Metabolite changes in human MDA-MB-231 breast cancer cells after pulses of fluid shear stress (GC-MS)

Circulating tumour cells meet strong fluid shear stress in the bloodstream. To mimic this, suspended MDA-MB-231 triple-negative breast cancer cells were pushed through a syringe and needle ten times. They were snap-frozen immediately afterwards and compared with cells held in suspension without shear. Any differences therefore reflect metabolic responses within minutes of the mechanical stress.

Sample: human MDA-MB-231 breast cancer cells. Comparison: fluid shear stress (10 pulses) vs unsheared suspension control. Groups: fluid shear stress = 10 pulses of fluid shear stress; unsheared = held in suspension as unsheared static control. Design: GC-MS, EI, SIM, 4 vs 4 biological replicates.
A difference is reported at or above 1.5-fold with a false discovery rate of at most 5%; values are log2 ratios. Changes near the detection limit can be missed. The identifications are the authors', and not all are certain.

Of 109 compounds compared, 3 were higher and 6 lower in “fluid shear stress” than in “unsheared”.

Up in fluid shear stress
Name	Log2 ratio	Consistent replicates
Ribose	+1.7	4/4
Guanosine	+1.1	4/4
Ribose 5-phosphate	+0.9	4/4

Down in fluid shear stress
Metabolite	Log2 ratio	Consistent replicates
Hypotaurine	-1.7	4/4
Homoserine	-0.9	4/4
Glycine	-0.8	4/4
beta-Alanine	-0.8	4/4
GABA	-0.8	4/4
Ribitol	-0.7	4/4

Ribose and ribose 5-phosphate rose together with guanosine, which points to pentose phosphate intermediates or nucleotide breakdown. Several small amino acids and amines fell, including hypotaurine, glycine, beta-alanine and GABA.